# TG 12:0_14:0_16:0

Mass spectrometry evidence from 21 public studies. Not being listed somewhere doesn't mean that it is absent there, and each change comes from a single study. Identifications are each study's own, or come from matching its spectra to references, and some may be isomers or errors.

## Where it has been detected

* MIA PaCa-2 cells (Homo sapiens)  2 studies
* lung (Mus musculus)  2 studies
* 17CM98 cells (Canis lupus familiaris)  1 study
* Abram cells (Canis lupus familiaris)  1 study
* Angus cells (Canis lupus familiaris)  1 study
* Bliley cells (Canis lupus familiaris)  1 study
* C2 cells (Canis lupus familiaris)  1 study
* CML10C2 cells (Canis lupus familiaris)  1 study
* CML6M cells (Canis lupus familiaris)  1 study
* CMT12 cells (Canis lupus familiaris)  1 study
* CMT27 cells (Canis lupus familiaris)  1 study
* Cindy-HSA cells (Canis lupus familiaris)  1 study
* D17 cells (Canis lupus familiaris)  1 study
* DH82 cells (Canis lupus familiaris)  1 study
* Den-HSA cells (Canis lupus familiaris)  1 study
* Gracie cells (Canis lupus familiaris)  1 study
* HMPOS cells (Canis lupus familiaris)  1 study
* Jones cells (Canis lupus familiaris)  1 study
* Kinsey cells (Canis lupus familiaris)  1 study
* Moresco cells (Canis lupus familiaris)  1 study
* Nike cells (Canis lupus familiaris)  1 study
* OS24 cells (Canis lupus familiaris)  1 study
* OSA8 cells (Canis lupus familiaris)  1 study
* PARKS cells (Canis lupus familiaris)  1 study
* SB cells (Canis lupus familiaris)  1 study
* STSA-1 cells (Canis lupus familiaris)  1 study
* Tyler1 cells (Canis lupus familiaris)  1 study
* Tyler2 cells (Canis lupus familiaris)  1 study
* Yamane cells (Canis lupus familiaris)  1 study
* skeletal muscle (Danio rerio)  1 study
* head (Drosophila melanogaster)  1 study
* whole body (Haemonchus contortus)  1 study
* dried blood spots (Homo sapiens)  1 study
* blood serum (Homo sapiens)  1 study
* bone (Homo sapiens)  1 study
* superior frontal grey matter (Homo sapiens)  1 study
* superior frontal white matter (Homo sapiens)  1 study
* superior parietal grey matter (Homo sapiens)  1 study
* superior parietal white matter (Homo sapiens)  1 study
* HCT116 spheroids (Homo sapiens)  1 study
* HT-29 spheroids (Homo sapiens)  1 study
* blood plasma (Homo sapiens)  1 study
* blood (Homo sapiens)  1 study
* white adipose tissue (Homo sapiens)  1 study
* adrenal gland (Mus musculus)  1 study
* brown adipose tissue (Mus musculus)  1 study
* ear skin (Mus musculus)  1 study
* kidney (Mus musculus)  1 study
* skeletal muscle (Mus musculus)  1 study
* small intestine (Mus musculus)  1 study
* testis (Mus musculus)  1 study
* white adipose tissue (Mus musculus)  1 study
* retina (Mus musculus)  1 study
* lung (Mus musculus with Mycobacterium tuberculosis)  1 study
* adipose tissue (Mus musculus)  1 study
* inguinal adipose tissue (Mus musculus)  1 study
* perigonadal adipose tissue (Mus musculus)  1 study
* bone marrow myeloid cells (Mus musculus)  1 study
* CD8+ T cells (Mus musculus)  1 study

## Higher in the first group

* diabetes vs non-diabetic controls, in serum from older men: 5.6-fold (n=5)
* phosphoethanolamine (1 day) vs control medium, in activated OT-I CD8+ T cells from mice expanded in culture: 2.8-fold (n=5)
* phosphoethanolamine (3 days) vs control medium, in activated OT-I CD8+ T cells from mice expanded in culture: 2.5-fold (n=5)
* phosphoethanolamine (5 days) vs control medium, in activated OT-I CD8+ T cells from mice expanded in culture: 1.9-fold (n=5)
* diabetes vs non-diabetic controls, in dried blood spots from older men: 3.4-fold (n=5)